# Putative ATP-binding/permease fusion ABC transporter (PA14_40240), Pseudomonas aeruginosa

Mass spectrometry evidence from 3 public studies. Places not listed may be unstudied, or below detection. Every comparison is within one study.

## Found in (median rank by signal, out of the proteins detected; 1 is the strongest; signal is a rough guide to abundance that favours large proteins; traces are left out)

cultured cells; rank 1600 of 2600 (2 studies, 1400 to 1900)

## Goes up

6 h vs 1 h of growth, in Pseudomonas aeruginosa PA14 liquid cultures: 1.9-fold (n=4)
10 h vs 1 h of growth, in Pseudomonas aeruginosa PA14 liquid cultures: 1.8-fold (n=4)